== Uncharacterized protein (snta1) in Danio rerio ==

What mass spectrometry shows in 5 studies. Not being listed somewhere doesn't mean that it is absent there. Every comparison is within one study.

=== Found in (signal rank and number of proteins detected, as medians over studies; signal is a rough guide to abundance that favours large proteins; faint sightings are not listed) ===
- ventricle [no. 600 of 5000 (1 study)]
- atrium [no. 640 of 5300 (1 study)]
- liver [no. 670 of 5200 (1 study)]
- larva [no. 1300 of 6000 (1 study)]
- embryo [no. 2200 of 7700 (1 study)]
- larval trunk [no. 2300 of 5700 (1 study)]